Rbm48 RNA-binding protein 48, Mus musculus

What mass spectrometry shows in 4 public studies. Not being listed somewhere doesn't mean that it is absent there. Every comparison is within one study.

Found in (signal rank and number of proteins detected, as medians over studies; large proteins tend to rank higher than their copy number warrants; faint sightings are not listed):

- bone marrow inflammatory monocytes [rank 2700 of 6700 (1 study)]
- CD8+ T cells [rank 5500 of 7900 (1 study)]

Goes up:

- activated vs naive — primary B cells from mouse lymph nodes — quantified only in Activated control (n=3)

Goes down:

- LPS and IL-4 (24 h) vs naive — CD19+ B cells sorted from lymph nodes of adult C57BL/6 mice — 1.6-fold (n=3)
- TLR9 ligand added vs none, in wild-type B cells stimulated with anti-IgM and anti-CD40 — splenic CD23+ B cells from mice, purified and stimulated in vitro — 1.5-fold (n=4)
- TLR9 ligand added vs none, in Rock1 knockout B cells stimulated with anti-IgM and anti-CD40 — splenic CD23+ B cells from mice, purified and stimulated in vitro — 1.7-fold (n=4)
- anti-IgM + anti-CD40 (40 h) vs naive — B cells purified from lymph nodes of adult C57BL/6 mice — quantified only in naive (n=3)
- anti-IgM + anti-CD40 + IL-4 (40 h) vs naive — B cells purified from lymph nodes of adult C57BL/6 mice — 3.7-fold (n=3)
- anti-IgM + IL-4 (40 h) vs naive — B cells purified from lymph nodes of adult C57BL/6 mice — 3.5-fold (n=3)